**Chaetomium thermophilum CTHT_0035470, ribose-phosphate diphosphokinase [G0S6S9]**

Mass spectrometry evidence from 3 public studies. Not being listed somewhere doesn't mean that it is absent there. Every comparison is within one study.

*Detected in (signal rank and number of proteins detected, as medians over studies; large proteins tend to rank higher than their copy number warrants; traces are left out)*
cultured cells: #460 of 5000 (1 study)
mycelium: #1100 of 3700 (1 study)

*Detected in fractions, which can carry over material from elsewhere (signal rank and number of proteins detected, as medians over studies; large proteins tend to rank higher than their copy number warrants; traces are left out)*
cultured cells, high-molecular-weight SEC fractions: #150 of 3000 (1 study)